**Pseudomonas aeruginosa Peptide chain release factor 2 (prfB) [E1JGJ8]**

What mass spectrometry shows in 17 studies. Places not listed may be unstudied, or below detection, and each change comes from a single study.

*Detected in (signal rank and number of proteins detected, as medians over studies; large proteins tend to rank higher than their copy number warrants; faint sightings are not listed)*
* cultured cells (Pseudomonas aeruginosa with Pseudomonas phage phiKZ) [rank 310 of 3000 (2 studies, 170 to 440)]
* intracellular in epithelial cells (Pseudomonas aeruginosa with Homo sapiens) [rank 860 of 4200 (1 study)]
* cultured cells [rank 770 of 2800 (13 studies, middle half 490 to 960)]
* cultured cells (Pseudomonas aeruginosa with Pseudomonas phage WCHPA-P1) [rank 1200 of 3400 (1 study)]

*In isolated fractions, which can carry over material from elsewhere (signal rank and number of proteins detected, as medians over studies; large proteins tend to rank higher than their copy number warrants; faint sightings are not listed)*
* cultured cells, soluble fraction [rank 270 of 2200 (1 study)]
* cultured cells, cell surface [rank 230 of 930 (1 study)]

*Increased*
* nutrient-replete growth vs 48 h nitrogen starvation [Pseudomonas aeruginosa UCBPP-PA14 cells in MOPS minimal medium]: 2-fold (n=4)